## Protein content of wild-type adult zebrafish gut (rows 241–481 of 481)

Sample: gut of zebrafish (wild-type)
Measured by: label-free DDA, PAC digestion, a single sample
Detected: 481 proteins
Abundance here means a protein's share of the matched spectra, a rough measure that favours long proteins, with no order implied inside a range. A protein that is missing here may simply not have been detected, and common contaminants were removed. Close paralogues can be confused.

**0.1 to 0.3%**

| gene | description |
| --- | --- |
| acaa1 | 3-ketoacyl-CoA thiolase, peroxisomal |
| acat1 | Acetyl-CoA acetyltransferase, mitochondrial |
| adka | Adenosine kinase |
| akr1a1b | Aldo-keto reductase family 1 member A1-B |
| aldh1a2 | Retinal dehydrogenase 2 |
| aldh2.1 | aldehyde dehydrogenase (NAD(+)) |
| anpeplb | Alanyl (Membrane) aminopeptidase-like b isoform X1 |
| anxa5b | Annexin |
| aoc2 | Amine oxidase |
| apoba | Apolipoprotein B-100 |
| atp2a2a | Calcium-transporting ATPase |
| atp8b5b | Phospholipid-transporting ATPase |
| c3a.5 | Complement C3 |
| cel.1 | Carboxylic ester hydrolase |
| ckba | creatine kinase |
| col6a3 | Uncharacterized protein col6a3 isoform X1 |
| cs | Citrate synthase, mitochondrial |
| cyc | Cytochrome c |
| ddc | Aromatic-L-amino-acid decarboxylase |
| dhrs9 | Dehydrogenase/reductase SDR family member 9 |
| eif3l | Eukaryotic translation initiation factor 3 subunit L |
| enpep | Aminopeptidase |
| epdl2 | Ependymin |
| ephx5 | Epoxide hydrolase |
| eppk1 | Epiplakin isoform X1 |
| etf1b | Eukaryotic peptide chain release factor subunit 1b isoform X1 |
| fbl | rRNA 2'-O-methyltransferase fibrillarin |
| fbp1b | Fructose-1,6-bisphosphatase 1 |
| flnba | Filamin-B isoform X1 |
| fth1a | Ferritin |
| gaa2 | Lysosomal alpha-glucosidase isoform X2 |
| ganaba | Uncharacterized protein isoform X1 |
| gatm | Glycine amidinotransferase, mitochondrial |
| gldc | Glycine dehydrogenase (Decarboxylating), mitochondrial isoform X1 |
| got1 | Aspartate aminotransferase |
| gpx1b | Glutathione peroxidase |
| gpx4b | Glutathione peroxidase |
| gstm.3 | glutathione transferase |
| hadhaa | Trifunctional enzyme subunit alpha, mitochondrial |
| hadhb | Trifunctional enzyme subunit beta, mitochondrial |
| hars | Histidine--tRNA ligase |
| hspe1 | 10 kDa heat shock protein, mitochondrial |
| iars1 | Isoleucine--tRNA ligase, cytoplasmic |
| lcp1 | Plastin-2 |
| ldhbb | L-lactate dehydrogenase B-B chain |
| LOC101887092 | DnaJ homolog subfamily C member 13 isoform X3 |
| LOC103909924 | NAD(P)(+)--arginine ADP-ribosyltransferase 2-like |
| man2c1 | Alpha-mannosidase 2C1 |
| me2 | NAD-dependent malic enzyme, mitochondrial isoform X1 |
| msna | Moesin a |
| myo1cb | Unconventional myosin-Ic |
| npm1b | Nucleophosmin |
| pdia3 | Protein disulfide-isomerase |
| pfn2b | Profilin |
| phb2a | Prohibitin-2a isoform X1 |
| ppa1b | inorganic diphosphatase |
| prmt3 | Protein arginine N-methyltransferase 3 |
| prpf8 | Pre-mRNA-processing-splicing factor 8 |
| psma6l | Proteasome subunit alpha type |
| psma8 | Proteasome subunit alpha type |
| psmb12 | Proteasome subunit beta |
| pygb | Alpha-1,4 glucan phosphorylase |
| rbp2a | Cellular retinol-binding protein type II |
| rpl17 | Large ribosomal subunit protein uL22 |
| rps16 | Small ribosomal subunit protein uS9 |
| rps19 | Small ribosomal subunit protein eS19 |
| rps23 | Small ribosomal subunit protein uS12 |
| rps25 | Small ribosomal subunit protein eS25 |
| rps5 | Small ribosomal subunit protein uS7 |
| rps8 | Small ribosomal subunit protein eS8 |
| sf3b3 | Splicing factor 3B subunit 3 |
| slc25a20 | Mitochondrial carnitine/acylcarnitine carrier protein |
| slc51a | Organic solute transporter subunit alpha |
| snrnp200 | Activating signal cointegrator 1 complex subunit 3 |
| st13 | Hsc70-interacting protein |
| tars1 | threonine--tRNA ligase |
| tmsb1 | Thymosin beta |
| tpm1 | Tropomyosin alpha-1 chain isoform X19 |
| txnrd3 | thioredoxin-disulfide reductase (NADPH) |
| uap1 | UDP-N-acetylhexosamine pyrophosphorylase |
| ugt1ab | glucuronosyltransferase |
| vcp | Transitional endoplasmic reticulum ATPase |
| zgc:77082 | 4-hydroxy-2-oxoglutarate aldolase, mitochondrial |
| zgc:92161 | Uncharacterized protein LOC447817 |

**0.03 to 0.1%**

| symbol | name |
| --- | --- |
| abce1 | ATP-binding cassette sub-family E member 1 isoform X1 |
| acadvl | Very long-chain specific acyl-CoA dehydrogenase, mitochondrial |
| ace2 | Angiotensin-converting enzyme |
| aclya | ATP-citrate synthase |
| acsl1b | Long-chain-fatty-acid--CoA ligase |
| aldh5a1 | Succinate-semialdehyde dehydrogenase |
| aldh9a1a | 4-trimethylaminobutyraldehyde dehydrogenase A |
| aoc1 | Amine oxidase |
| ap3d1 | AP-3 complex subunit delta-1 |
| apoa2 | Apolipoprotein A-II |
| apobb.2 | Apolipoprotein B-100 |
| arf4a | ADP-ribosylation factor |
| arhgdig | Rho GDP dissociation inhibitor (GDI) gamma |
| arpc2 | Arp2/3 complex 34 kDa subunit |
| atp5l | ATP synthase subunit g |
| bdh2 | Dehydrogenase/reductase SDR family member 6 |
| c3a.2 | Complement C3 |
| cdh1 | Cadherin-1 |
| cdipt | CDP-diacylglycerol--inositol 3-phosphatidyltransferase |
| cel.2 | Carboxylic ester hydrolase |
| cela1.3 | pancreatic elastase |
| chia.2 | chitinase |
| clptm1 | Putative lipid scramblase CLPTM1 |
| clta | Clathrin light chain |
| cpox | Oxygen-dependent coproporphyrinogen-III oxidase, mitochondrial |
| cryz | Crystallin, zeta (quinone reductase) |
| cst14b.1 | Cystatin-B |
| ctnna1 | Catenin alpha-1 |
| ctrb.3 | chymotrypsin |
| ctsh | Pro-cathepsin H |
| cyb5a | Cytochrome b5 |
| cyb5r1 | NADH-cytochrome b5 reductase |
| cyp2ad3 | Cytochrome P450, family 2, subfamily AD, polypeptide 3 |
| cyp2j20 | Cytochrome P450 2J5 isoform X1 |
| dab2 | Disabled homolog 2 isoform X1 |
| dap | Death-associated protein 1 homolog |
| ddb1 | DNA damage-binding protein 1 isoform X1 |
| desmb | Desmin b |
| dhrs13a.1 | Uncharacterized protein LOC492491 |
| dspa | Desmoplakin-A |
| efhd2 | EF-hand domain family, member D2 |
| eif3c | Eukaryotic translation initiation factor 3 subunit C |
| eif4a1b | RNA helicase |
| epb41l3b | Band 4.1-like protein 3b |
| epdl1 | Ependymin-like 1 |
| erap1b | Aminopeptidase |
| fabp2 | Fatty acid-binding protein, intestinal |
| fabp3 | Fatty acid-binding protein 3, muscle and heart |
| fh | Fumarate hydratase, mitochondrial |
| ftcd | Formimidoyltransferase-cyclodeaminase |
| galc | Galactocerebrosidase |
| ganabb | Neutral alpha-glucosidase AB |
| gkup | Glucuronokinase with putative uridyl pyrophosphorylase |
| glud1a | Glutamate dehydrogenase 1, mitochondrial |
| gnai2a | Guanine nucleotide-binding protein G(i) subunit alpha-2 |
| gnb2l1 | Small ribosomal subunit protein RACK1 |
| gnmt | Glycine N-methyltransferase |
| gss | Glutathione synthetase |
| gsta.2 | Glutathione S-transferase |
| gstz1 | Maleylacetoacetate isomerase |
| gtpbp4 | Nucleolar GTP-binding protein 1 |
| h1-10 | H1 histone family, member X |
| h2ax | Histone H2AX |
| h2az2a | Histone H2A.V |
| hagh | Hydroxyacylglutathione hydrolase, mitochondrial |
| hal | Histidine ammonia-lyase isoform X1 |
| hprt1 | Hypoxanthine phosphoribosyltransferase |
| hspd1 | 60 kDa heat shock protein, mitochondrial |
| iqgap1 | IQGAP1 protein |
| itga1 | Integrin alpha-1 isoform X1 |
| itpa | Inosine triphosphate pyrophosphatase |
| ivd | Isovaleryl-CoA dehydrogenase, mitochondrial |
| jupa | Junction plakoglobin a |
| LOC100000275 | 1-phosphatidylinositol phosphodiesterase |
| LOC103909926 | NAD(P)(+)--arginine ADP-ribosyltransferase 2-like |
| lygl1 | Lysozyme g |
| mhc1zja | LOC571647 protein |
| mhc2dab | Major histocompatibility complex class II DAB gene |
| mt | Metallothionein-1 |
| mtdha | Metadherin a |
| myh11a | Myosin-11a isoform X1 |
| myo6a | Unconventional myosin-VI |
| naxd | ATP-dependent (S)-NAD(P)H-hydrate dehydratase |
| npl | N-acetylneuraminate lyase |
| nras | GTPase NRas |
| ogal | protein O-GlcNAcase |
| ogdha | 2-oxoglutarate dehydrogenase complex component E1 |
| oplah | 5-oxoprolinase |
| pdia4 | Protein disulfide-isomerase A4 |
| pgam1a | Phosphoglycerate mutase |
| pgk1 | Phosphoglycerate kinase |
| pgrmc1 | Membrane-associated progesterone receptor component 1 |
| pld1a | Phospholipase |
| pls3 | Plastin-3 |
| pon3.1 | Paraoxonase |
| ppiaa | Peptidyl-prolyl cis-trans isomerase |
| ppib | Peptidyl-prolyl cis-trans isomerase |
| ppp1cb | Serine/threonine-protein phosphatase |
| prdx2 | Peroxiredoxin-1 |
| prkacaa | cAMP-dependent protein kinase catalytic subunit alpha |
| prkcsh | Glucosidase 2 subunit beta |
| prmt1 | type I protein arginine methyltransferase |
| psma4 | Proteasome subunit alpha type |
| psmd12 | 26S proteasome non-ATPase regulatory subunit 12 |
| psmd13 | 26S proteasome non-ATPase regulatory subunit 13 |
| ptprc | Receptor-type tyrosine-protein phosphatase C isoform X1 |
| pvalb2 | Parvalbumin-2 |
| pvalb7 | Parvalbumin-7 |
| rab6a | RAB6A, member RAS oncogene family |
| rbm47 | RNA-binding protein 47 |
| rdh1 | Retinol dehydrogenase 1 |
| rpia | Ribose-5-phosphate isomerase |
| rpl10 | Large ribosomal subunit protein uL16 |
| rpl13 | Large ribosomal subunit protein eL13 |
| rpl18 | Ribosomal protein L18 |
| rpl18a | Large ribosomal subunit protein eL20 |
| rpl21 | Large ribosomal subunit protein eL21 |
| rpl26 | Ribosomal protein L26 |
| rpl27 | Large ribosomal subunit protein eL27 |
| rpl32 | 60S ribosomal protein L32 |
| rpl35 | Large ribosomal subunit protein uL29 |
| rpl36a | Large ribosomal subunit protein eL42 |
| rpl7a | 60S ribosomal protein L7a |
| rps18 | Small ribosomal subunit protein uS13 |
| rps20 | Small ribosomal subunit protein uS10 |
| rps27.2 | 40S ribosomal protein S27 |
| rps7 | Small ribosomal subunit protein eS7 |
| scinlb | Macrophage-capping protein |
| sec24c | SEC24 homolog C, COPII coat complex component |
| septin7a | Septin |
| setb | Myeloid leukemia-associated SET translocation protein |
| shmt1 | Serine hydroxymethyltransferase |
| si:ch211-103n10.5 | Histone H1/H5 family protein |
| si:ch211-132g1.3 | Uncharacterized protein si:ch211-132g1.3 isoform X1 |
| si:ch211-222l21.1 | Prothymosin alpha |
| si:dkey-58f10.13 | Uncharacterized protein LOC100149772 |
| slc25a24 | Mitochondrial adenyl nucleotide antiporter SLC25A24 |
| slc3a2a | Solute carrier family 3 member 2a |
| slc7a8a | Large neutral amino acids transporter small subunit 2 |
| snrpd2 | Small nuclear ribonucleoprotein Sm D2 |
| sptbn1 | Spectrin beta chain |
| ssb | Lupus La protein isoform X1 |
| ssbp1 | Single-stranded DNA-binding protein, mitochondrial |
| stat1a | Signal transducer and activator of transcription |
| tecrb | Very-long-chain enoyl-CoA reductase |
| tfg | Protein TFG |
| tmem86b | lysoplasmalogenase |
| tmsb4x | Thymosin beta |
| ttc38 | Tetratricopeptide repeat protein 38 |
| ugt2a1 | glucuronosyltransferase |
| uox | Uricase |
| vps35 | Vacuolar protein sorting-associated protein 35 |
| xpnpep1 | Xaa-Pro aminopeptidase 1 |
| xpnpep2 | X-prolyl aminopeptidase (aminopeptidase P) 2, membrane-bound |
| ywhabl | Tyrosine 3-monooxygenase/tryptophan 5-monooxygenase activation protein, beta polypeptide like |
| ywhaz | 14-3-3 protein zeta/delta |
| zgc:103559 | allantoinase |